# 1-Carboxyethylphenylalanine

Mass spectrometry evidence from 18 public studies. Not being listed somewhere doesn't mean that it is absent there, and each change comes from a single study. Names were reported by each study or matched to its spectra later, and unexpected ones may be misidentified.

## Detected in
blood plasma (Homo sapiens)	6 studies
blood plasma (Mus musculus)	2 studies
right ventricle (Rattus norvegicus)	2 studies
MDCK cells (Canis lupus familiaris)	1 study
blood serum (Homo sapiens)	1 study
blood serum (Homo sapiens with Plasmodium falciparum)	1 study
urine (Homo sapiens)	1 study
fallopian tube epithelial cells (Homo sapiens)	1 study
ovarian cancer cells (Homo sapiens)	1 study
blood plasma (Mus musculus with Plasmodium chabaudi)	1 study
heart (Mus musculus)	1 study
blood serum (Mus musculus)	1 study
cecal contents (Mus musculus)	1 study
colon mucosa (Mus musculus)	1 study
gastrocnemius muscle (Mus musculus)	1 study
edible part (Olea europaea)	1 study
feces (microbial community with Homo sapiens)	1 study

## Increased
blood plasma of obese adults vs blood plasma of lean adults without neuropathy; obesity without neuropathy vs lean controls: 1.6-fold (n=43)
blood plasma of obese adults vs blood plasma of lean adults without neuropathy; obese with neuropathy vs lean controls: 1.6-fold (n=43)
serum of children; Plasmodium falciparum malaria vs before infection: 2-fold (n=99)
right ventricular free wall of adult male rats; monocrotaline with vehicle vs control: 2.1-fold (n=10)

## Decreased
right ventricular free wall of adult male rats; SC144 vs vehicle, both in monocrotaline rats: 2.2-fold (n=10)